Mus musculus Irak4 (Interleukin-1 receptor-associated kinase 4)

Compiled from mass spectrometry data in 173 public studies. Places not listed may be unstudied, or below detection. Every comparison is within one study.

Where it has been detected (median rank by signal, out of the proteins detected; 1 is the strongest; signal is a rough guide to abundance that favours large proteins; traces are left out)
  pluripotent stem cells	no. 740 of 7000 (1 study)
  pancreas	no. 1600 of 7900 (1 study)
  peritoneal macrophages	no. 1800 of 6800 (1 study)
  spinal cord macrophages	no. 2000 of 8400 (1 study)
  bone marrow monocytes	no. 1500 of 4100 (1 study)
  preosteoclasts	no. 1800 of 5600 (1 study)
  lung neutrophils	no. 1600 of 4000 (2 studies, 1500 to 1600)
  bone marrow inflammatory monocytes	no. 2000 of 6700 (1 study)
  natural killer cells	no. 1800 of 4600 (1 study)
  splenic red pulp macrophages	no. 2100 of 6400 (1 study)
  B cells	no. 2200 of 6800 (2 studies, 1800 to 2600)
  brain endothelial cells	no. 2300 of 7200 (1 study)
  blood myeloid cells	no. 2100 of 6000 (1 study)
  bone marrow-derived macrophages	no. 2100 of 6200 (7 studies, 1400 to 3900)
  peritoneal exudate cells	no. 1900 of 4700 (1 study)
  bone marrow neutrophils	no. 1800 of 4000 (3 studies, 1700 to 2000)
  cultured microglia	no. 2400 of 7000 (1 study)
  AML cells	no. 2200 of 5600 (1 study)
  blood progenitor cells	no. 2800 of 8300 (1 study)
  mast cells	no. 2500 of 6600 (1 study)
  kidney tubules	no. 2300 of 5600 (1 study)
  BV-2 cells	no. 2800 of 8100 (1 study)
  naive CD4+ T cells	no. 2100 of 4200 (2 studies, 2000 to 2100)
  synovial fluid cells	no. 1800 of 3100 (1 study)
  CD4+ T cells	no. 2800 of 7100 (7 studies, 1900 to 4200)
  spleen	no. 2800 of 7400 (8 studies, middle half 2700 to 3500)
  paw skin	no. 2800 of 6900 (2 studies, 1200 to 4300)
  Hoxb8-derived neutrophils	no. 2100 of 3900 (1 study)
  peritoneal mast cells	no. 2300 of 4700 (1 study)
  blood basophils	no. 2100 of 3700 (1 study)
  marginal zone B cells	no. 2400 of 4900 (1 study)
  splenic marginal zone B cells	no. 2400 of 4900 (1 study)
  microglia	no. 2700 of 6300 (7 studies, 2300 to 3300)
  spleen B cells	no. 2700 of 5900 (2 studies, 2500 to 2800)
  colon	no. 3200 of 8200 (4 studies, 2600 to 3800)
  intestinal crypts	no. 2300 of 4100 (1 study)
  bone marrow	no. 3100 of 7600 (2 studies, 2500 to 3700)
  colon epithelial cells	no. 3100 of 7300 (2 studies)
  CD8+ T cells	no. 3000 of 6900 (8 studies, middle half 2200 to 4000)
  leukemia stem cells	no. 2900 of 6100 (2 studies, 1700 to 4100)
  N9 microglia	no. 3000 of 6300 (1 study)
  naive CD8+ T cells	no. 2600 of 4700 (2 studies, 2600 to 2700)
  hepatoma cells	no. 3600 of 8600 (1 study)
  immortalized bone marrow-derived macrophages	no. 2800 of 5100 (3 studies, 2000 to 3400)
  BMA3.1A7 cells	no. 2900 of 5500 (1 study)
  intestinal epithelial cells	no. 3300 of 7300 (1 study)
  lung fibroblasts	no. 3300 of 7100 (1 study)
  spleen T cells	no. 2300 of 3300 (1 study)
  pericytes	no. 2800 of 5000 (1 study)
  activated B cells	no. 3600 of 7800 (2 studies, 3300 to 3800)
  Th2 cells	no. 3400 of 7200 (2 studies, 3400 to 3500)
  intestine	no. 3600 of 7600 (3 studies, 2500 to 3800)
  activated CD4+ T cells	no. 2800 of 4400 (1 study)
  alveolar macrophages	no. 2600 of 4000 (1 study)
  MutuDC cells	no. 3400 of 6400 (1 study)
  Hoxb8-derived macrophages	no. 2800 of 4300 (1 study)
  kidney	no. 3600 of 7100 (2 studies, 1200 to 5900)
  hematopoietic progenitor cells	no. 3500 of 6600 (1 study)
  glomeruli	no. 4200 of 9700 (1 study)
  embryonic fibroblasts	no. 3700 of 7300 (6 studies, 2200 to 5400)
  B16 cells	no. 3200 of 5600 (1 study)
  RAW264.7 cells	no. 3300 of 5700 (2 studies, 3200 to 3300)
  IMG microglial cells	no. 3800 of 7700 (2 studies, 3300 to 4300)
  subcutaneous white adipose tissue	no. 3600 of 6900 (2 studies, 3000 to 4200)
  pelvis	no. 3400 of 6100 (1 study)
  podocytes	no. 3800 of 7400 (1 study)
  epididymal white adipose tissue	no. 3500 of 6200 (3 studies, 1100 to 4200)
  gonadal white adipocytes	no. 3900 of 7600 (1 study)
  γδT17 cells	no. 3500 of 6100 (1 study)
  activated splenocytes	no. 3200 of 5000 (1 study)
  forearm bone	no. 3600 of 6400 (1 study)
  cortical astrocytes	no. 3700 of 6500 (1 study)
  J774A.1 cells	no. 3500 of 5900 (1 study)
  subcutaneous adipose tissue	no. 4300 of 8700 (1 study)
  liver sinusoidal endothelial cells	no. 3700 of 6500 (1 study)
  cytotoxic T cells	no. 3800 of 6700 (4 studies, 2700 to 4500)
  visceral adipose tissue	no. 4400 of 8700 (1 study)
  ileum	no. 3700 of 6100 (1 study)
  liver	no. 3900 of 6500 (23 studies, middle half 3100 to 4400)
  colon epithelium (Mus musculus with Citrobacter rodentium)	no. 3800 of 6300 (1 study)
  femur	no. 3800 of 6200 (1 study)
  cancer-associated fibroblasts	no. 3600 of 5500 (1 study)
  sciatic nerve	no. 4000 of 6700 (2 studies, 3300 to 4700)
  Hepa 1-6 cells	no. 4300 of 7800 (1 study)
  heart left ventricle	no. 3500 of 5000 (1 study)
  brown adipose tissue	no. 3900 of 6300 (2 studies, 2900 to 4800)
  pancreatic cancer cells	no. 4100 of 7100 (1 study)
  fibroblasts	no. 4400 of 7900 (1 study)
  lymph node T cells	no. 4100 of 7000 (1 study)
  NIH-3T3 cells	no. 4100 of 6800 (3 studies, 3600 to 4700)
  thoracic aorta	no. 4500 of 7900 (1 study)
  lung	no. 4300 of 7000 (7 studies, 2500 to 6000)
  tenocytes	no. 4100 of 6200 (1 study)
  adipose tissue	no. 4200 of 6500 (1 study)
  distal colon	no. 4100 of 6000 (1 study)
  B16-F10 cells	no. 4600 of 7400 (1 study)
  T cells	no. 4600 of 7400 (1 study)
  hippocampus	no. 4500 of 6800 (1 study)
  cortex	no. 4600 of 6700 (1 study)
  large intestine	no. 4900 of 7300 (1 study)
  kidney glomerulus	no. 5300 of 8800 (1 study)
  ML-1 cells	no. 4800 of 7000 (1 study)
  thymus	no. 5200 of 7900 (2 studies, 4900 to 5500)

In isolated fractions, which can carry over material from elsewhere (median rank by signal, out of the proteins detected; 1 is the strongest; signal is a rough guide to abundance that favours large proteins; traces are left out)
  bone marrow, cytoplasm	no. 1500 of 7300 (1 study)

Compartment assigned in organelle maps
  cytoplasm	liver

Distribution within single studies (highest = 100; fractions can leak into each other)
  liver 100, kidney 74, brain 39
  paw skin 100, sciatic nerve 27, dorsal root ganglion 6

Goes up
  MYCi361 vs untreated, both activated [primary B cells from mouse lymph nodes]: 1.5-fold (n=3)
  PD184352 (2 uM) vs no inhibitor, both GP33-stimulated for 24 h [CD8 T cells sorted from lymph nodes of P14 TCR-transgenic mice after in vitro peptide stimulation]: 1.8-fold (n=3)
  day 4 neutrophils vs day 0 progenitors, control cells [neutrophils differentiated from mouse Hoxb8 cells for 4 days vs mouse Hoxb8 cell-derived progenitors, before differentiation]: 3-fold (n=3)
  differentiated enterocyte-like state (Wnt inhibition with IWP-2) vs crypt-like state (Wnt stimulation with CHIR99021) [mini-gut organoids grown from mouse Lgr5+ intestinal stem cells in Matrigel]: 2-fold (n=3)
  differentiated (Wnt inhibition, IWP-2) vs crypt-like (Wnt stimulation, CHIR99021) [mini-gut organoids grown in Matrigel from mouse Lgr5+ intestinal stem cells]: 2-fold (n=3)
  liver-specific Uox knockout vs control [kidney of mice with hepatocyte-specific Uox deletion and control mice]: 1.7-fold (n=6)
  32 °C vs 37 °C, both in 350 mOsm/l medium [quiescent primary lung fibroblasts from mice, grown to confluence in culture]: 1.3-fold (n=2)
  cerulein-induced acute pancreatitis vs sham [pancreas of mice]: 1.5-fold (n=6)
  Pkp2 conditional knockout vs control [right ventricle of mice]: 1.5-fold (n=5)
  imiquimod with vehicle gel vs vehicle gel only [back skin of adult mice]: 1.5-fold (n=6)
  4 weeks vs 1 week of age [spleen of C57BL/6J mice]: 1.9-fold (n=10)
  high-fat diet vs control diet [visceral white adipose tissue of adult male C57BL/6 mice]: 1.5-fold (n=6)

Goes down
  LPS + IL-4 stimulation vs naive [primary B cells from mouse lymph nodes, activated in culture]: 2.1-fold (n=3)
  activated vs naive [primary B cells from mouse lymph nodes]: 2.3-fold (n=3)
  TLR9 ligand added vs none, in wild-type B cells stimulated with anti-IgM and anti-CD40 [splenic CD23+ B cells from mice, purified and stimulated in vitro]: 2.2-fold (n=4)
  TLR9 ligand added vs none, in Rock1 knockout B cells stimulated with anti-IgM and anti-CD40 [splenic CD23+ B cells from mice, purified and stimulated in vitro]: 1.9-fold (n=4)
  anti-CD40 + IL-4 (40 h) vs naive [B cells purified from lymph nodes of adult C57BL/6 mice]: 2-fold (n=3)
  anti-IgM (40 h) vs naive [B cells purified from lymph nodes of adult C57BL/6 mice]: 2.3-fold (n=3)
  anti-IgM + anti-CD40 (40 h) vs naive [B cells purified from lymph nodes of adult C57BL/6 mice]: 3.8-fold (n=3)
  anti-IgM + anti-CD40 + IL-4 (40 h) vs naive [B cells purified from lymph nodes of adult C57BL/6 mice]: 3.1-fold (n=3)
  anti-IgM + IL-4 (40 h) vs naive [B cells purified from lymph nodes of adult C57BL/6 mice]: 2.9-fold (n=3)
  CD3/CD28 stimulation for 48 h vs not stimulated, Foxk1 knockout [CD8+ T cells from wild-type mice]: 2.1-fold (n=4)
  wild-type C. rodentium-attached cells (6 dpi) vs uninfected [EpCAM+ colonic epithelial cells sorted from distal colon of C57BL/6 mice]: 1.9-fold (n=3)
  CRM12 C. rodentium-attached cells (6 dpi) vs uninfected [EpCAM+ colonic epithelial cells sorted from distal colon of C57BL/6 mice]: 1.6-fold (n=3)
  C. rodentium-attached vs non-attached cells, CRM12 infection at 6 dpi [EpCAM+ colonic epithelial cells sorted from distal colon of C57BL/6 mice]: 1.3-fold (n=3)
  6-AN/Cys@ZIF-8 (24 h) vs untreated [mouse Hepa1-6 hepatoma cells]: 1.8-fold (n=4)
  Pam3CSK4 priming then transfected Kdo2-lipid A vs untreated [immortalized bone-marrow-derived macrophages from mice]: 2.3-fold (n=3)
  30% caloric restriction vs ad libitum feeding, both with vehicle [kidney of adult male C57Bl6 mice]: quantified only in ad libitum (n=5)
  4 weeks vs 1 week of age [kidney of C57BL/6J mice]: 1.7-fold (n=10)
  Neisseria OMVs (50 µg/mL, 24 h) vs PBS [mouse macrophages in culture]: 1.8-fold (n=3)
  LPS (100 ng/ml, 24 h) vs untrained [macrophages differentiated in culture from mouse Hoxb8 progenitors with M-CSF]: 1.5-fold (n=4)
  CpG vs mock [MutuDC dendritic cell line from mouse]: 6.1-fold (n=3)
  IL-1β and IL-23 (psoriatic) vs IL-7 alone (homeostatic) [in vitro-expanded IL-17-producing γδ T cells from mouse lymph nodes]: 1.5-fold (n=12)

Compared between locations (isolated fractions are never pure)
  liver vs brain [Mus musculus]: 2.6-fold higher (n=2)
  sorted mast cells vs total peritoneal exudate cells [Mus musculus]: 2.3-fold lower (n=6)
  pDC vs cDC2 [Mus musculus]: 1.6-fold lower (n=4)

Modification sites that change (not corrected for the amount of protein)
  S152 phosphorylation (Q8R4K2): JAK2 V617F vs wild-type JAK2, both untreated [mouse Ba/F3 pro-B cells expressing JAK2]: quantified only in V617F untreated (n=4)